# Small cell adhesion glycoprotein (SMAGP) in Homo sapiens

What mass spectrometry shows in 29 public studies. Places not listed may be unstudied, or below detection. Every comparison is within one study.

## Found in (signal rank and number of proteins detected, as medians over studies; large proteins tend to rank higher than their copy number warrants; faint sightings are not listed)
  aortic endothelial cells  no. 2600 of 8600 (1 study)
  HPAF-II cells  no. 1300 of 1900 (1 study)
  kidney endothelial cells  no. 3000 of 8500 (1 study)
  MIA PaCa-2 cells  no. 3100 of 8600 (1 study)
  brain endothelial cells  no. 3100 of 8500 (1 study)
  lung endothelial cells  no. 3300 of 8500 (1 study)
  HUVEC  no. 3800 of 8500 (1 study)
  endothelial colony forming cells  no. 3900 of 8300 (1 study)
  cardiac endothelial cells  no. 4300 of 8400 (1 study)
  liver endothelial cells  no. 4500 of 8400 (1 study)
  blood outgrowth endothelial cells  no. 4600 of 8300 (1 study)
  Huh7 cells  no. 4300 of 7200 (1 study)
  prostate cancer cells  no. 5200 of 9600 (1 study)
  A549 cells  no. 5300 of 8300 (2 studies, 4600 to 6000)
  SNU-C5 cells  no. 5500 of 8000 (1 study)
  colorectal tumor  no. 6100 of 10000 (1 study)
  SNU-C5 cells (Homo sapiens with Escherichia coli)  no. 5900 of 9100 (1 study)
  SW1463 cells  no. 5800 of 8600 (1 study)

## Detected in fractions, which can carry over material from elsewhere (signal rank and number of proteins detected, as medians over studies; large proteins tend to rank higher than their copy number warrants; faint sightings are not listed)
  BJAB cells, cell surface  no. 39 of 940 (1 study)
  MIA PaCa-2 cells, cell surface  no. 65 of 1300 (1 study)
  PANC-1 cells, cell surface  no. 180 of 1400 (1 study)
  OVCAR-8 cells, cell surface  no. 190 of 1300 (1 study)
  pancreatic stellate cells, cell surface  no. 230 of 1800 (1 study)
  SEM cells, cell surface  no. 300 of 2400 (1 study)
  U2OS cells, mitochondrial membranes  no. 380 of 3600 (1 study)
  BV-173 cells, cell surface  no. 330 of 2500 (1 study)
  SUP-B15 cells, cell surface  no. 340 of 2300 (1 study)
  B-ALL cell lines, cell surface  no. 210 of 750 (1 study)
  HaCaT cells, cell surface  no. 290 of 1100 (1 study)
  KOPN-8 cells, cell surface  no. 500 of 2100 (1 study)
  A549 cells, late endosomes (Homo sapiens with Influenza A virus)  no. 950 of 7200 (1 study)
  HF-TERT fibroblasts, cell surface (Homo sapiens with human cytomegalovirus)  no. 470 of 1700 (1 study)
  A549 cells, early endosomes (Homo sapiens with Influenza A virus)  no. 1000 of 7400 (1 study)
  RS4;11 cells, cell surface  no. 660 of 2600 (1 study)
  glioblastoma cells, mitochondria-associated membranes  no. 1800 of 7500 (1 study)

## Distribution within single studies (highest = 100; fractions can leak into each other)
  SEM cells cell surface 100, SUP-B15 cells cell surface 75, BV-173 cells cell surface 72, KOPN-8 cells cell surface 56, down to EBV B lymphoblastoid cells cell surface 7

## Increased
  CB039 (24 h) vs DMSO [human HCT-116 colon cancer cells]: 2.5× (n=4)
  hydrogen peroxide (2 h, lysed 24 h later) vs untreated [proliferative early-passage human IMR90 lung fibroblasts]: 1.5× (n=3)
  erdafitinib-resistant vs parental [human JMSU1 bladder cancer cells]: 1.9× (n=3)
  laminar vs oscillatory shear stress [human umbilical vein endothelial cells (HUVEC) cultured under flow or static conditions]: 1.6× (n=4)

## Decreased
  gefitinib (48 h) vs untreated, both with BCL6 siRNA [human A431 epidermoid carcinoma cells]: 1.4× (n=3)
  osteogenic induction for 14 days vs growth medium (day 0), mock control cells [human ASC/TERT1 adipose-derived mesenchymal stem cells carrying an empty vector]: 1.6× (n=3)
  colorectal cancer vs adenoma [colorectal carcinoma tissue vs colorectal adenoma tissue]: 1.8× (n=30)
  FBL knockdown vs scrambled control, 96 h [cultured human cells]: 1.4× (n=3)

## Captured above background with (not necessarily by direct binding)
  biotinylated glycoproteins vs non-biotinylated background, parental cells [cell surface of human 293T cells]: quantified only in PAR surface (n=4)

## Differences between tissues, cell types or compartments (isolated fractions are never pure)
  MoVes vs small EVs [extracellular vesicles from human MDA-MB-231 breast cancer cells]: 1.7× higher (n=3)
  RS4;11 B-ALL cells vs EBV B lymphoblastoid cells [Homo sapiens cell surface]: 4.1× higher (n=3)